# Mus musculus Mrvi1, MRV integration site 1, isoform CRA_b

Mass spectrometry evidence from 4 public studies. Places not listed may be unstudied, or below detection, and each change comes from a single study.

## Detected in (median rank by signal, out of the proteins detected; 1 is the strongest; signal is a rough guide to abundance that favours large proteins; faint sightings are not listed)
aorta | rank 550 of 1300 (2 studies, 510 to 590)
right atrium | rank 3600 of 5500 (1 study)

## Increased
tirapazamine-resistant subline (kept in 5 µM tirapazamine) vs parental line — mouse MH22a hepatoma cells — 1.8x (n=3)

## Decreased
angiotensin II infusion vs saline — aorta segments of adult male Apoe-/- mice — 1.5x (n=48)
angiotensin II infusion vs saline — aorta segments of adult male Ldlr-/- mice — 1.6x (n=48)